# ER6 protein (Os01g0303800) in Oryza sativa

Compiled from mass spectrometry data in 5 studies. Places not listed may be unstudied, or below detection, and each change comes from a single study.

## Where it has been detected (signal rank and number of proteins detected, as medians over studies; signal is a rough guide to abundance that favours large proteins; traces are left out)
- cultured cells	rank 850 of 1900 (1 study)
- shoot (Oryza sativa with Rhizoctonia solani)	rank 2400 of 4300 (1 study)
- seedling	rank 2600 of 4200 (1 study)
- shoot	rank 2900 of 4300 (1 study)
- leaf	rank 4300 of 7700 (2 studies, 4100 to 4400)